## Chd1l – Chromodomain helicase DNA binding protein 1-like in Rattus norvegicus

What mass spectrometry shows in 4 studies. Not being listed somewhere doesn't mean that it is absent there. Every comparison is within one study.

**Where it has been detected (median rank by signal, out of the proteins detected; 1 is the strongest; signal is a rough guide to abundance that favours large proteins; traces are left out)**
- INS-1E cells  #2400 of 10000 (1 study)
- kidney  #3900 of 7600 (2 studies, 2800 to 5100)
- heart primordium  #3900 of 7200 (1 study)

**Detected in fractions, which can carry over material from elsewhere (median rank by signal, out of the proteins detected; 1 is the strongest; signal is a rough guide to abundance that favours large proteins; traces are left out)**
- INS-1E cells, cytoplasm  #1300 of 6800 (1 study)

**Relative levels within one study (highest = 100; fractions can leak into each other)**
- fractions of INS-1E cells: cytoplasm 100, whole 40, membranes 20, nucleus 14

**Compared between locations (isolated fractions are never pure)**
- cytoplasm vs total lysate, in Rattus norvegicus INS-1E cells: 2x higher (n=3)
- membrane fraction vs total lysate, in Rattus norvegicus INS-1E cells: 2.4x lower (n=3)
- nucleus vs total lysate, in Rattus norvegicus INS-1E cells: 3x lower (n=3)